## BSG, Basigin, Homo sapiens (entries 1 to 271 of 1356)

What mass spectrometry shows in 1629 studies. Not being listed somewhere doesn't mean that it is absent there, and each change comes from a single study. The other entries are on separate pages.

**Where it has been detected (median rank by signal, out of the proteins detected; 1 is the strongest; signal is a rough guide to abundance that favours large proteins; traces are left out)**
induced hepatocytes	#65 of 5900 (1 study)
embryo	#47 of 1200 (1 study)
NT2 cells	#130 of 6100 (2 studies, 110 to 140)
HepAD38 cells	#120 of 4400 (1 study)
maternal-fetal contact region	#62 of 1200 (1 study)
LX-2 cells	#160 of 7300 (2 studies, 50 to 270)
intestinal organoid monolayers (Homo sapiens with microbial community)	#150 of 6300 (1 study)
cardiac microtissue	#110 of 3300 (1 study)
cholangiocytes	#170 of 7500 (1 study)
H441 cells	#180 of 7600 (3 studies, 150 to 250)
HCT-15 cells	#170 of 5900 (2 studies, 32 to 300)
iPSC-derived cardiomyocyte differentiation culture	#140 of 4400 (1 study)
EGI-1 cells	#170 of 5800 (1 study)
ReN-derived astrocytes	#110 of 2300 (1 study)
CaOV3 cells	#160 of 5000 (1 study)
SW1463 cells	#210 of 8600 (1 study)
BeWo b30 cells	#150 of 4000 (1 study)
hESC-derived organoids	#200 of 7200 (1 study)
HGEK-16 gingival keratinocytes (Homo sapiens with Aggregatibacter actinomycetemcomitans)	#130 of 3300 (1 study)
KM12SM cells	#190 of 6700 (1 study)
PSN1 cells	#230 of 8900 (1 study)
blood	#140 of 3400 (1 study)
SiHa cells (Homo sapiens with Human papillomavirus type 16)	#150 of 3900 (1 study)
HEK293T cells (Homo sapiens with Severe acute respiratory syndrome coronavirus 2)	#180 of 5200 (1 study)
HGEK-16 gingival keratinocytes (Homo sapiens with Aggregatibacter aphrophilus)	#140 of 3300 (1 study)
CHP-212 cells	#110 of 1900 (1 study)
A431 cells	#200 of 6200 (4 studies, 160 to 630)
hTERT-BJ-5ta fibroblasts	#120 of 2300 (1 study)
differentiated neurons	#150 of 3200 (1 study)
HGEK-16 gingival keratinocytes (Homo sapiens with Aggregatibacter aphrophilus with Aggregatibacter actinomycetemcomitans)	#150 of 3300 (1 study)
KM12C cells	#210 of 6800 (1 study)
ARPE-19 cells	#210 of 6600 (2 studies, 180 to 240)
placenta barrier model	#230 of 7000 (1 study)
trophectoderm-like cells	#250 of 8600 (1 study)
HEK293 Flp-In cells	#260 of 8400 (1 study)
pluripotent stem cells	#220 of 5600 (1 study)
iPSC-derived endothelial cells	#240 of 6700 (1 study)
CuFi-5 cells	#180 of 3700 (1 study)
KCNR cells	#280 of 8700 (1 study)
PEO1 cells	#240 of 6300 (1 study)
iPSC-derived cardioids	#210 of 4600 (1 study)
temporal cortex	#210 of 4800 (2 studies, 160 to 270)
LPS141 cells	#250 of 6600 (1 study)
astrocytes (Homo sapiens with Severe acute respiratory syndrome coronavirus 2)	#230 of 5600 (1 study)
inner limiting membrane	#81 of 670 (1 study)
astrocytes (Homo sapiens with Human immunodeficiency virus 1 with Severe acute respiratory syndrome coronavirus 2)	#240 of 5600 (1 study)
QH cells	#190 of 3500 (1 study)
HGEK-16 gingival keratinocytes	#180 of 3100 (1 study)
NCI-H23 cells	#240 of 5400 (2 studies, 100 to 380)
KM12 cells	#260 of 5500 (2 studies, 170 to 340)
3D bone model	#200 of 3300 (1 study)
1411H cells	#160 of 2100 (1 study)
KYSE-270 cells	#320 of 8300 (1 study)
infected red blood cells (Plasmodium falciparum with Homo sapiens)	#150 of 1900 (1 study)
alveolar type 2 epithelial cells	#180 of 2600 (1 study)
iPSC-derived cardiac cells	#290 of 6800 (1 study)
LS180 cells	#370 of 11000 (1 study)
HBEC3-KT cells	#250 of 4600 (1 study)
iPSC-derived skeletal muscle cells	#120 of 1200 (1 study)
induced pluripotent stem cells	#300 of 7000 (20 studies, middle half 250 to 470)
iPSC-derived cardiomyocytes	#250 of 4600 (8 studies, middle half 190 to 320)
endothelial colony forming cells	#340 of 8300 (1 study)
bile duct	#250 of 4600 (1 study)
HSC-6 cells	#210 of 3200 (1 study)
cardiac organoids	#270 of 5200 (2 studies, 210 to 330)
AC16 cells	#300 of 6500 (2 studies, 280 to 320)
NT2-D1 cells	#260 of 4800 (1 study)
Mast97 cells	#350 of 8700 (1 study)
colon goblet cells	#310 of 6800 (1 study)
EBC-1 cells	#270 of 5000 (2 studies, 240 to 290)
blood outgrowth endothelial cells	#340 of 8300 (1 study)
LNCaP AI cells	#310 of 6700 (1 study)
hepatic stellate cells	#310 of 6400 (1 study)
retina	#250 of 4100 (2 studies, 180 to 320)
skeletal muscle organoids	#120 of 920 (1 study)
SW480 cells	#310 of 6500 (9 studies, middle half 270 to 380)
H460 cells	#270 of 4800 (2 studies, 150 to 390)
epiretinal membrane	#130 of 1200 (1 study)
Huh7 cells (Homo sapiens with Dengue virus)	#170 of 1800 (1 study)
HepG2 cells	#310 of 6000 (20 studies, middle half 120 to 400)
OV231 cells	#340 of 7200 (1 study)
U251 cells	#290 of 5400 (3 studies, 260 to 440)
differentiated neural progenitor cells	#310 of 5900 (1 study)
293T cells (Homo sapiens with Severe acute respiratory syndrome coronavirus 2)	#350 of 7600 (1 study)
OVSAHO cells	#280 of 5000 (1 study)
thoracic aorta	#330 of 6800 (1 study)
QBI-293 cells	#340 of 7000 (1 study)
limbal epithelial stem cells	#260 of 4100 (1 study)
OECM-1 cells	#340 of 6700 (1 study)
cardiac endothelial cells	#380 of 8400 (1 study)
iPSC-derived astrocytes	#350 of 6800 (4 studies, 200 to 550)
kidney endothelial cells	#390 of 8500 (1 study)
lung endothelial cells	#390 of 8500 (1 study)
MCF10A cells	#250 of 3400 (11 studies, middle half 200 to 350)
stem cell-derived islets	#290 of 4700 (1 study)
granulosa cells	#270 of 4000 (4 studies, 74 to 960)
MAST109 cells	#400 of 8700 (1 study)
brain endothelial cells	#400 of 8500 (1 study)
brainstem	#280 of 4000 (1 study)
Merkel cell carcinoma xenograft tumor (Homo sapiens with Mus musculus)	#460 of 11000 (1 study)
proximal tubular epithelial cells	#350 of 6400 (1 study)
SCC-25 cells	#250 of 3300 (1 study)
kidney organoids	#280 of 3800 (2 studies, 210 to 340)
T-REx-293 cells	#380 of 7100 (2 studies, 320 to 440)
glioma stem cells	#380 of 7000 (3 studies, 380 to 800)
iPSC-derived midbrain progenitor cells	#370 of 6700 (1 study)
gingival epithelial cells	#150 of 1100 (1 study)
HD-MB03 cells	#300 of 4300 (2 studies, 260 to 340)
decidua	#200 of 1900 (1 study)
KM12L4a cells	#340 of 5600 (1 study)
dermal fibroblasts	#330 of 5300 (10 studies, middle half 300 to 570)
293T cells	#340 of 5400 (2 studies, 310 to 360)
interventricular septum	#340 of 5400 (1 study)
liver endothelial cells	#430 of 8400 (1 study)
UMRC-2 cells	#230 of 2400 (1 study)
chorionic villi	#160 of 1100 (2 studies, 83 to 230)
intestine	#220 of 2200 (1 study)
neural stem cells	#430 of 8400 (2 studies, 180 to 670)
iPSC-derived macrophages	#320 of 4500 (4 studies, 240 to 610)
BE(2)-C cells	#350 of 5400 (2 studies, 100 to 590)
LS174T cells	#330 of 4700 (2 studies, 200 to 450)
Huh7 cells (Homo sapiens with SARS coronavirus)	#380 of 6500 (1 study)
H4 neuroglioma cells	#280 of 3500 (1 study)
HCT116 cells	#340 of 5100 (34 studies, middle half 250 to 470)
1321N1 cells	#500 of 11000 (1 study)
WI-38 cells	#250 of 2500 (1 study)
BLM cells	#430 of 7700 (1 study)
SK-MEL-147 cells	#440 of 8000 (1 study)
intracellular in epithelial cells (Pseudomonas aeruginosa with Homo sapiens)	#320 of 4200 (1 study)
SK-N-BE(2)-C cells	#340 of 4700 (1 study)
A1847 cells	#330 of 4400 (1 study)
Huh7 cells	#400 of 6500 (14 studies, middle half 350 to 610)
DLD-1 cells	#310 of 3800 (9 studies, middle half 280 to 460)
PLB-985 cells	#390 of 5900 (1 study)
DU145 cells	#400 of 6200 (2 studies, 340 to 460)
hepatic progenitor cells	#300 of 3400 (1 study)
AGS cells	#370 of 5300 (3 studies, 370 to 510)
H1975 cells	#280 of 3000 (1 study)
neural retina	#150 of 810 (1 study)
143B cells	#350 of 4500 (1 study)
THP-1 cells	#340 of 4400 (19 studies, middle half 270 to 580)
Huh7 xenograft tumor (Homo sapiens with Mus musculus)	#340 of 4400 (1 study)
embryonic stem cells	#440 of 7100 (6 studies, 160 to 1200)
mesangial cells	#430 of 6800 (1 study)
cultured cancer cells	#480 of 8300 (1 study)
pancreatic cancer cells	#420 of 6300 (3 studies, 180 to 650)
SK-MEL-2 cells	#430 of 6600 (1 study)
HUVEC	#410 of 6000 (7 studies, 260 to 1100)
SW620 cells	#380 of 5000 (6 studies, 300 to 740)
hTERT RPE-1 cells	#450 of 7100 (3 studies, 440 to 1300)
Mono-Mac-6 cells	#410 of 6000 (1 study)
HT-1080 cells	#380 of 5000 (5 studies, 270 to 620)
bone marrow mesenchymal stromal cells	#380 of 4800 (2 studies, 170 to 580)
HMy2.C1R cells	#480 of 7700 (1 study)
HEK293 cells	#400 of 5500 (52 studies, middle half 270 to 600)
HLE-B3 cells	#380 of 4600 (1 study)
SNU-387 cells	#450 of 6300 (2 studies, 370 to 520)
CD8+ CAR-T cells	#450 of 6400 (1 study)
RCC4 cells	#450 of 6300 (1 study)
stem cell-derived cardiomyocyte aggregates	#360 of 4000 (1 study)
medulloblastoma tumor	#520 of 8300 (1 study)
IMR-90 cells	#500 of 7500 (1 study)
microglia	#500 of 7200 (1 study)
IGROV1 cells	#420 of 5200 (1 study)
OVCAR-3 cells	#500 of 7300 (3 studies, 460 to 550)
blastocyst	#450 of 5800 (1 study)
IMR-32 cells	#330 of 3200 (1 study)
DKFZ-BT66 cells	#450 of 5700 (1 study)
iPSC-derived retinal pigment epithelium	#520 of 7600 (1 study)
451Lu cells	#380 of 4000 (1 study)
type 2 skeletal muscle fibers	#270 of 1900 (1 study)
gastric cancer cell lines	#530 of 7500 (1 study)
astrocytes	#390 of 4000 (3 studies, 220 to 440)
cultured adipocytes	#470 of 6000 (1 study)
metastatic pancreatic ductal adenocarcinoma tumor	#510 of 7000 (1 study)
enteroids	#490 of 6300 (1 study)
WPMY-1 cells	#340 of 3100 (1 study)
hepatocyte-like cells	#360 of 3300 (1 study)
umbilical vein endothelial cells	#400 of 4100 (6 studies, 290 to 670)
KG-1a cells	#480 of 6000 (1 study)
KURAMOCHI cells	#450 of 5100 (1 study)
RPTEC/TERT1 cells	#360 of 3300 (2 studies)
RD cells	#550 of 7700 (2 studies, 390 to 710)
trophoblast stem cells	#450 of 5200 (2 studies, 140 to 770)
HUVEC-CS cells	#480 of 5900 (1 study)
monocyte-derived mature dendritic cells	#400 of 3900 (1 study)
SW48 cells	#370 of 3400 (1 study)
stem cell-derived cerebral organoids	#480 of 5600 (1 study)
NCI-H292 cells	#290 of 2000 (1 study)
endometrial organoids	#210 of 1100 (1 study)
pericytes (Homo sapiens with Severe acute respiratory syndrome coronavirus 2)	#520 of 6500 (1 study)
HFE145 cells	#310 of 2400 (1 study)
prefrontal cortex	#460 of 5000 (2 studies, 440 to 470)
prostate cancer cells	#430 of 4500 (4 studies, 300 to 490)
LM3 cells	#470 of 5300 (1 study)
CD4+ T cells	#570 of 7700 (2 studies, 390 to 750)
HCC1937 cells	#410 of 4100 (1 study)
Panc-1 cells	#490 of 5600 (8 studies, middle half 320 to 630)
brain capillary	#130 of 390 (1 study)
ECRF24 cells	#380 of 3300 (1 study)
cerebral cortex	#490 of 5500 (5 studies, 170 to 730)
cerebral organoids	#500 of 5700 (8 studies, middle half 280 to 800)
MFM223 and MDA-MB-231 cells	#550 of 6900 (1 study)
iPSC-derived podocytes	#380 of 3400 (1 study)
left ventricle	#470 of 5000 (5 studies, 280 to 680)
HPDE cells	#330 of 2500 (1 study)
imBMEP-A cells	#400 of 3500 (1 study)
H1944 cells	#350 of 2700 (1 study)
DAOY cells	#520 of 5900 (2 studies, 420 to 620)
monocyte-derived mature dendritic cells (Homo sapiens with Human alphaherpesvirus 2)	#420 of 3900 (1 study)
THP-1 cells (Homo sapiens with Mycobacterium marinum)	#370 of 3100 (1 study)
iPSC-derived myoblasts	#510 of 5700 (1 study)
neuroepithelial stem cells	#390 of 3200 (1 study)
iPSC-derived midbrain dopaminergic neurons	#560 of 6800 (2 studies, 180 to 940)
T24 cells	#550 of 6400 (2 studies, 290 to 800)
HEL cells	#510 of 5500 (1 study)
LS1034 cells	#610 of 7900 (1 study)
cardiac fibroblasts	#390 of 3200 (2 studies, 310 to 470)
Ewing sarcoma cells	#590 of 7300 (1 study)
HMC3 cells	#620 of 8100 (2 studies, 70 to 1200)
K562 cells	#530 of 5900 (23 studies, middle half 410 to 740)
cerebellum	#420 of 3700 (5 studies, 160 to 1200)
GAMG cells	#590 of 7000 (2 studies, 490 to 680)
RH36 cells	#460 of 4300 (1 study)
Huh7 cells (Homo sapiens with Zika virus)	#300 of 1800 (1 study)
kidney tubular epithelial cells	#680 of 9200 (1 study)
hCMEC/D3 cells	#530 of 5500 (2 studies, 200 to 850)
ChiPS4 cells	#440 of 3900 (1 study)
colorectal adenoma	#510 of 5200 (2 studies, 350 to 670)
KG-1 cells	#550 of 6000 (1 study)
HPNE cells	#500 of 4900 (1 study)
ACH-3P cells	#360 of 2600 (1 study)
glioblastoma	#420 of 3400 (8 studies, middle half 360 to 580)
LP-1 cells	#650 of 8100 (1 study)
HEK293T cells	#510 of 5100 (48 studies, middle half 340 to 720)
mature monocyte-derived dendritic cells	#440 of 3800 (1 study)
LNCaP cells	#510 of 5000 (8 studies, middle half 480 to 590)
MNT-1 cells	#550 of 5800 (2 studies, 450 to 640)
substantia nigra	#500 of 4800 (3 studies, 220 to 670)
SK-OV-3 cells	#450 of 3900 (5 studies, 310 to 610)
brain parenchyma	#170 of 570 (1 study)
tumor-associated macrophages	#500 of 4700 (2 studies, 340 to 650)
trophectoderm stem cells	#400 of 3000 (1 study)
patient-derived tumoroids	#590 of 6600 (1 study)
mature monocyte-derived dendritic cells (Homo sapiens with human herpesvirus 2)	#450 of 3800 (1 study)
LUHMES cells	#500 of 4700 (2 studies, 370 to 630)
fibroblasts	#550 of 5700 (6 studies, 250 to 2300)
MV4-11 cells	#580 of 6300 (6 studies, 300 to 720)
2102Ep cells	#410 of 3200 (1 study)
RKO cells	#530 of 5200 (9 studies, middle half 420 to 660)
PeTa cells	#440 of 3700 (1 study)
cytotrophoblast progenitor cells	#400 of 2900 (1 study)
MIA PaCa-2 cells	#530 of 5200 (12 studies, middle half 290 to 770)
OE33 cells	#500 of 4600 (2 studies, 340 to 660)
SU.86.86 cells	#660 of 7900 (1 study)
NIH:OVCAR-3 cells	#520 of 4900 (1 study)
Calu-3 cells	#650 of 7400 (2 studies, 600 to 700)
high-grade glioma	#440 of 3500 (2 studies, 340 to 540)
bone marrow stromal cells	#400 of 2800 (2 studies, 360 to 440)
MUTZ-3 cells	#490 of 4200 (1 study)
SKM-1 cells	#580 of 6000 (1 study)
synovial fibroblasts	#480 of 4100 (2 studies, 250 to 720)
skin fibroblasts	#470 of 3900 (10 studies, middle half 290 to 680)
SIG-M5 cells	#580 of 5800 (1 study)
pericytes (Homo sapiens with Human immunodeficiency virus 1 with Severe acute respiratory syndrome coronavirus 2)	#610 of 6500 (1 study)
Huh7 cells (Homo sapiens with Poliovirus)	#320 of 1800 (1 study)
NB1 cells	#690 of 8300 (2 studies, 320 to 1100)
PC-3 cells	#580 of 5800 (10 studies, middle half 340 to 820)
EA.hy926 cells	#670 of 7900 (2 studies, 660 to 690)
choroid plexus organoids	#600 of 6300 (1 study)
NCI-H1975 cells	#560 of 5500 (2 studies, 340 to 780)